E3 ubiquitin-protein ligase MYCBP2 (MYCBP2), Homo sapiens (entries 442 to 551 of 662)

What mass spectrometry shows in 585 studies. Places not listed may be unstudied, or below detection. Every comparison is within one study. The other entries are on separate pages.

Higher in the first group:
- 60 days of differentiation vs undifferentiated stem cells, in human neocortex-derived neuroepithelial stem cell cultures: 1.9-fold (n=3)
- 90 days of differentiation vs undifferentiated stem cells, in human neocortex-derived neuroepithelial stem cell cultures: 1.7-fold (n=3)
- neoplastic parenchyma vs histologically healthy acinar parenchyma, in microdissected parenchymal regions of pancreas from pancreatic ductal adenocarcinoma patients: 4.2-fold (n=9)
- TGFB1 (10 ng/mL, 48 h) vs untreated, in human HCCLM3 hepatocellular carcinoma cells: 1.8-fold (n=3)
- Ngn2-induced neurons (18 days) vs hiPSCs, in human hiPSC-derived Ngn2-induced neurons vs human hiPSCs: 6.5-fold (n=2)
- day 2 vs day 0 of neuronal differentiation, in H9 human embryonic stem cells differentiating into induced neurons by NGN2 induction: 1.6-fold (n=2)
- day 4 vs day 0 of neuronal differentiation, in H9 human embryonic stem cells differentiating into induced neurons by NGN2 induction: 1.8-fold (n=2)
- day 6 vs day 0 of neuronal differentiation, in H9 human embryonic stem cells differentiating into induced neurons by NGN2 induction: 1.9-fold (n=2)
- day 8 vs day 0 of neuronal differentiation, in H9 human embryonic stem cells differentiating into induced neurons by NGN2 induction: 2-fold (n=2); this study has 2 more such comparisons
- day 7 of neuronal induction vs undifferentiated iPSCs, in human iPSC-derived cells carrying doxycycline-inducible NGN2, cultured feeder-free: 6-fold (n=3)
- day 14 of neuronal induction vs undifferentiated iPSCs, in human iPSC-derived cells carrying doxycycline-inducible NGN2, cultured feeder-free: 5.4-fold (n=3)
- day 60 vs day 5 of maturation, wild type, in human iPSC-derived cardiomyocytes: 6.6-fold (n=3)
- day 60 vs day 5 of maturation, cTnC D65A mutant, in human iPSC-derived cardiomyocytes: 4.7-fold (n=3)
- day 3 of neuronal differentiation vs undifferentiated iPSCs, in human KOLF2.1J iPSCs differentiated into neurons in culture: 2-fold (n=5)
- day 7 of neuronal differentiation vs undifferentiated iPSCs, in human KOLF2.1J iPSCs differentiated into neurons in culture: 4.3-fold (n=5)
- day 10 of neuronal differentiation vs undifferentiated iPSCs, in human KOLF2.1J iPSCs differentiated into neurons in culture: 4.1-fold (n=5)
- day 14 of neuronal differentiation vs undifferentiated iPSCs, in human KOLF2.1J iPSCs differentiated into neurons in culture: 4.3-fold (n=5); this study has 2 more such comparisons
- day 5 vs day 0 of doxycycline-induced NGN3 differentiation, in human NGN3-inducible iPSC-derived neurons (NGN3m line) differentiated in culture: 5.3-fold (n=3)
- day 5 vs day 3 of doxycycline-induced NGN3 differentiation, in human NGN3-inducible iPSC-derived neurons (NGN3m line) differentiated in culture: 3.1-fold (n=3)
- differentiation day 4 (96 h) vs proliferating myoblasts (day -1), in immortalized human KM155C25 skeletal muscle satellite cells: 1.4-fold (n=3)
- aortic valve stenosis vs mitral valve regurgitation, in left ventricular myocardial tissue of human adults: 2.9-fold (n=17)
- LNCaP prostate cancer cells vs benign RWPE-1 cells, both in MEM, in human LNCaP prostate cancer cells vs human RWPE-1 benign prostate epithelial cells: 3-fold (n=3)
- day 15 of differentiation vs day 0, wild type, in human LUHMES cells differentiated towards neurons in culture: 2.3-fold (n=3)
- PC3 prostate cancer cells vs benign RWPE-1 cells, both in MEM, in human PC3 prostate cancer cells vs human RWPE-1 benign prostate epithelial cells: 2.1-fold (n=3)
- abrocitinib 4 weeks vs before treatment, lesional skin, in skin tape strips from adults with moderate-to-severe atopic dermatitis, abrocitinib arm: 2.3-fold (n=11)
- SW620 vs SW480 cells, in human SW620 colorectal adenocarcinoma cells vs human SW480 colorectal adenocarcinoma cells: 1.7-fold (n=3)
- TBXT-inhibiting DARPin D4 vs control DARPin E3_5, both with non-targeting sgRNA, in human UM-Chor1 chordoma cells expressing Cas9: 1.5-fold (n=3)

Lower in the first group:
- covalent PIN1 inhibitor CL41 vs DMSO, in cultured human cells: 1.5-fold (n=2)
- HSV-1 infection 36 h vs 0 h, in human gingival fibroblasts cultured in vitro: 1.7-fold (n=3)
- HSV-1 infection 48 h vs 0 h, in human gingival fibroblasts cultured in vitro: 1.8-fold (n=3)
- HSV-1 infection 72 h vs 0 h, in human gingival fibroblasts cultured in vitro: 1.8-fold (n=3)
- cPDS vs untreated, in human HEK293T cells: 1.6-fold (n=5)
- LYSET knockout vs wild type, in lysosomes purified from human HEK293T cells: 1.8-fold (n=3)
- MVA infection (8 h) vs mock-infected, in human HFFF-TERT telomerase-immortalised foreskin fibroblasts: 2-fold (n=2)
- MVA infection (12 h) vs mock-infected, in human HFFF-TERT telomerase-immortalised foreskin fibroblasts: 2.9-fold (n=2)
- MVA infection (18 h) vs mock-infected, in human HFFF-TERT telomerase-immortalised foreskin fibroblasts: 3.1-fold (n=2)
- Zika virus infection vs mock, in empty-vector control cells, in human Huh7.5 hepatoma cells transduced with lentivirus: quantified only in control mock (n=4)
- DMAG-17 (3 days) vs untreated, in proliferative early-passage human IMR90 lung fibroblasts: 1.9-fold (n=3)
- iPSC 201B7 vs parental dermal fibroblasts, in human induced pluripotent stem cells 201B7 vs human dermal fibroblasts HDF1388 in culture: 1.7-fold (n=3)
- HSV-1 (MOI 0.1, 5 days) vs mock infection, in human iPSC-derived (KOLF2.1J) neurons differentiated for 21 days: 1.9-fold (n=3)
- HSV-1 (MOI 1, 5 days) vs mock infection, in human iPSC-derived (KOLF2.1J) neurons differentiated for 21 days: 2.3-fold (n=3)
- day 7 of differentiation vs day 0 iPSCs, in human Ff-I01 iPSCs differentiated into hepatocyte-like cells in 2D culture: 1.6-fold (n=3)
- chronic BRAF-inhibitor resistant vs parental, both DMSO-treated, in human K029A melanoma cells: 1.4-fold (n=3)
- 10 nM R1881 vs ethanol vehicle, in human LNCaP cells grown in charcoal-stripped serum medium: 1.6-fold (n=3)
- 100 nM crenolanib vs DMSO control, in extracellular vesicles secreted by human MOLM-14 acute myeloid leukemia cells: 1.6-fold (n=3)
- 10 nM crenolanib plus 50 nM HPI-1 vs DMSO control, in extracellular vesicles secreted by human MOLM-14 acute myeloid leukemia cells: 1.4-fold (n=3)
- CTCF degradation by IAA (48 h) vs untreated, in human SEM B-cell acute lymphoblastic leukemia cells carrying an auxin-inducible degron on CTCF: 1.4-fold (n=3)
- retinoic acid (7 days) vs vehicle, in human SH-SY5Y neuroblastoma cells: quantified only in vehicle 7 d (n=3)
- PMA-differentiated M0 macrophages vs undifferentiated THP-1 monocytes, in PMA-differentiated human THP-1 macrophages vs human THP-1 cells: 1.9-fold (n=3)

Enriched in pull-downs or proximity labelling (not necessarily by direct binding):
- GFP-USP11(C318S) pull-down vs GFP alone, in anti-GFP pull-downs from human 293 cells: quantified only in USP11 C318S (n=3)
- FLAG-SPSB1 pull-down vs empty vector pull-down, in anti-FLAG pull-downs from human 293FT cells: 3.6-fold (n=4)
- FLAG-RSK3 pull-down vs empty FLAG vector pull-down, in anti-FLAG pull-downs from human 293GP cells: quantified only in FLAG-RSK3 (n=3)
- 3xFLAG-AMBRA1 pull-down vs 3xFLAG alone, in anti-FLAG pull-downs from human BT-12 atypical teratoid rhabdoid tumor cells: 8.7-fold (n=5)
- 3xFLAG-AMBRA1 pull-down vs 3xFLAG alone, both with pevonedistat, in anti-FLAG pull-downs from human BT-12 atypical teratoid rhabdoid tumor cells: 2.5-fold (n=5)
- 3xFLAG-AMBRA1 pull-down vs 3xFLAG alone, both with pevonedistat, in anti-FLAG pull-downs from human CHLA-06 atypical teratoid rhabdoid tumor cells: 2.1-fold (n=5)
- TCL1A antibody pull-down vs IgG isotype control, in immunoprecipitates from human chronic lymphocytic leukemia cells vs immunoprecipitates from human B-cell lysates: 11-fold (n=3)
- biotin labeling vs no biotin, both after bafilomycin A1 pretreatment, in streptavidin pull-downs from human cells expressing miniTurbo-OPTN-GFP: 7.6-fold (n=4)
- HNRNPU pull-down vs rabbit IgG control, in neural cells differentiated for 28 days from human induced pluripotent stem cell-derived neuroepithelial stem cells: quantified only in Day 28 HNRNPU IP (n=2)
- FAME immunoprecipitation vs negative control immunoprecipitation, in immunoprecipitates from human HEK293 cells expressing mouse FAME: 390-fold (n=6)
- AMP-Rlig1 pull-down vs bead control, unstressed cells, in pull-downs with recombinant AMP-Rlig1 from lysates of human HEK293 Rlig1-knockout cells vs pull-downs with beads alone from lysates of human HEK293 Rlig1-knockout cells: 6.4-fold (n=3)
- K57A-Rlig1 pull-down vs bead control, unstressed cells, in pull-downs with recombinant K57A-Rlig1 from lysates of human HEK293 Rlig1-knockout cells vs pull-downs with beads alone from lysates of human HEK293 Rlig1-knockout cells: 6.8-fold (n=3)
- anti-CCT3 IP vs mock IgG IP, cytoplasmic fraction, in pull-downs from the cytoplasmic fraction of DSP-crosslinked human HEK293-F cells: quantified only in cytoplasm CCT3 (n=4)
- ubiquitin pull-down vs empty beads, in Strep-Tactin pull-downs from human HEK293T cell lysate: 830-fold (n=3)
- Strep-tagged ubiquitin pull-down vs empty beads, in Strep-Tactin pull-downs from human HEK293T whole cell extract: 77-fold (n=3)
- APEX2-SEC12 vs APEX2 alone, in TECPR2 mutant cells, in human 293T cells expressing APEX2 alone or APEX2-tagged ER exit site components: quantified only in MUT SEC12 (n=4)
- APEX2-SEC13 vs APEX2 alone, in TECPR2 mutant cells, in human 293T cells expressing APEX2 alone or APEX2-tagged ER exit site components: quantified only in MUT SEC13 (n=4)
- APEX2-SEC16A vs APEX2 alone, in TECPR2 mutant cells, in human 293T cells expressing APEX2 alone or APEX2-tagged ER exit site components: quantified only in MUT SEC16A (n=4)
- APEX2-SEC23B vs APEX2 alone, in TECPR2 mutant cells, in human 293T cells expressing APEX2 alone or APEX2-tagged ER exit site components: quantified only in MUT SEC23B (n=4); this study has 2 more such comparisons
- FLAG-YARS1 pull-down vs FLAG tag alone, in anti-FLAG pull-downs from human HEK293T cells transfected with FLAG-tagged YARS1 vs anti-FLAG pull-downs from human HEK293T cells transfected with FLAG tag only: 10-fold (n=3)
- TRMT112-BirA* pull-down vs BirA* alone, in BioID streptavidin pull-downs from human HEK293T cells: quantified only in TRMT112 WT (n=5)
- MCP-MLLx3-HSF1 pull-down vs unfused MCP pull-down, in anti-FLAG pull-downs from human HEK293T cells expressing dCas9 and a CXCR4-targeting gRNA: quantified only in MLLx3-HSF1 (n=4)
- MCP-E1A-HSF1-MLLx3 pull-down vs unfused MCP pull-down, in anti-FLAG pull-downs from human HEK293T cells expressing dCas9 and a CXCR4-targeting gRNA: quantified only in E1A-HSF1-MLLx3 (n=4)
- MCP-VIRF2-ICP4-11-MLLx3 pull-down vs unfused MCP pull-down, in anti-FLAG pull-downs from human HEK293T cells expressing dCas9 and a CXCR4-targeting gRNA: quantified only in VIRF2-ICP4-MLLx3 (n=4)
- VPS72 antibody IP vs GFP antibody IP, in native mononucleosome chromatin immunoprecipitates from human HEK293T cells: 5.8-fold (n=2)
- EV RNA-tagged pull-down vs control, 5 h co-incubation, in RNA-binding protein pull-downs from human Jurkat T cells co-incubated with EVs from RBE cells: 12-fold (n=3)
- AS25 monobody pull-down vs HA4 Y87A control monobody pull-down, in streptavidin pull-downs with biotinylated monobodies from human K562 cell lysate: 3.1-fold (n=3)
- GFP-PRICKLE1 pull-down vs GFP alone, in anti-GFP pull-downs from human MDA-MB-231 breast cancer cells stably expressing GFP or GFP-PRICKLE1: quantified only in GFP-PRICKLE1 (n=2)
- NDP52 IP vs control IP, both irradiated, in human Group 3 medulloblastoma cells: quantified only in NDP52 IP irradiated (n=3)
- IFNAR2-TurboID vs Lyn11-GFP-TurboID, no IFN-α2, in streptavidin pull-downs of biotinylated proteins from human MRC-5/hTERT lung fibroblasts expressing TurboID fusions: quantified only in IFNAR2 0 min (n=3)
- IFNAR2-TurboID vs Lyn11-GFP-TurboID, both with IFN-α2 for 20 min, in streptavidin pull-downs of biotinylated proteins from human MRC-5/hTERT lung fibroblasts expressing TurboID fusions: quantified only in IFNAR2 20 min (n=3)
- STAT2-TurboID vs TurboID-GFP, no IFN-α2, in streptavidin pull-downs of biotinylated proteins from human MRC-5/hTERT lung fibroblasts expressing TurboID fusions: 77-fold (n=3)
- TurboID-TRIM52 pull-down vs TurboID-EGFP pull-down, both untreated, in streptavidin pull-downs of biotinylated proteins from human RKO cells expressing TurboID-TRIM52 vs streptavidin pull-downs of biotinylated proteins from human RKO cells expressing TurboID-EGFP: 13-fold (n=3)
- TurboID-TRIM52 pull-down vs TurboID-EGFP pull-down, both with epoxomicin, in streptavidin pull-downs of biotinylated proteins from human RKO cells expressing TurboID-TRIM52 vs streptavidin pull-downs of biotinylated proteins from human RKO cells expressing TurboID-EGFP: 3.9-fold (n=3)
- surface-biotinylated capture vs control capture, normoxia, in streptavidin pull-downs from human U87MG glioma cells: quantified only in Surface normoxia (n=3)
- surface-biotinylated capture vs control capture, hypoxia, in streptavidin pull-downs from human U87MG glioma cells: quantified only in Surface hypoxia (n=3)

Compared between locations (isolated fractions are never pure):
- late vs early endosomes, infected without amphotericin B, in Homo sapiens A549 cells: 1.6-fold lower (n=3)
- cultured fibroblasts vs cultured keratinocytes, in Homo sapiens: 3.6-fold higher (n=5)
- fibroblasts vs iPSCs, in Homo sapiens: 1.6-fold higher (n=3)
- foreskin fibroblasts vs HS980 embryonic stem cells, in Homo sapiens: 1.4-fold higher (n=3)
- microsomes vs cell lysate, in human HEK293T cells expressing cleavable epitope-tagged REEP5: 2.2-fold higher (n=3)
- microsomes vs cell lysate, in human HEK293T cells expressing cleavable epitope-tagged SEC61b: 3-fold higher (n=3)
- hepatic stellate cells vs hepatocytes, in Homo sapiens: 3.9-fold higher (n=3)
- HT-29 cells vs iPSCs, in Homo sapiens: 1.6-fold higher (n=3)
- neurites vs somata, wild-type ZNF804A, in Homo sapiens iPSC-derived cortical neurons: 3.3-fold higher (n=5)
- 100,000 g pellet vs 10,000 g pellet, in extracellular vesicles from conditioned medium of human Jurkat cells: 2.6-fold lower (n=3)
- liver sinusoidal endothelial cells vs hepatocytes, in Homo sapiens: 3.5-fold higher (n=3)
- MoVes vs small EVs, in extracellular vesicles from human MDA-MB-231 breast cancer cells: 3.8-fold lower (n=3)
- RKO cells vs iPSCs, in Homo sapiens: 1.6-fold higher (n=3)
- fibroblast-like synoviocytes vs mesenchymal stromal cells, in Homo sapiens: 1.9-fold higher (n=5)
- extruded nanovesicles vs whole cell lysate, in Homo sapiens trophectoderm stem cells: quantified only in Extruded NVs (n=5)

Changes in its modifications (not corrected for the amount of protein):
- S125 phosphorylation (O75592): 10% serum (10 min) vs untreated, in human DLD-1 cells: 7-fold higher (n=4)
- S1624 phosphorylation (O75592): HBSS starvation (1 h) vs fed DMEM, in human A549 cells: 2.6-fold higher (n=6)
- S1624 phosphorylation (O75592): 10% serum (10 min) vs untreated, in human cardiac myocytes (HCM) in culture: 1.8-fold higher (n=4)
- S1624 phosphorylation (O75592): 10% serum (10 min) vs untreated, in human HaCaT cells: 2.7-fold higher (n=4)
- S1624 phosphorylation (O75592): cisplatin for 24 h vs untreated, V5-CT45 cells, in human OVCAR5 ovarian cancer cells: 2.8-fold lower (n=4)
- S1624 phosphorylation (O75592): DYRK1B-SFB overexpression (doxycycline, 36 h) vs DYRK1B control line, in human RPE1 epithelial cells: 1.5-fold higher (n=2)
- S1624 phosphorylation (O75592): TNF (15 min) vs untreated, in human U937 cells (control clones): 4.6-fold higher (n=7)
- S2319 phosphorylation (O75592): 30 min anti-IgM stimulation vs unstimulated, both with DMSO solvent, in human BL-2 Burkitt lymphoma cells: 2.2-fold higher (n=2)
- S2319 phosphorylation (O75592): 10% serum (10 min) vs untreated, in human HaCaT cells: 16-fold higher (n=4)
- S2319 phosphorylation (O75592): USP7 inhibitor (2 h) vs untreated, in human retinal pigment epithelial cells: 1.9-fold higher (n=3)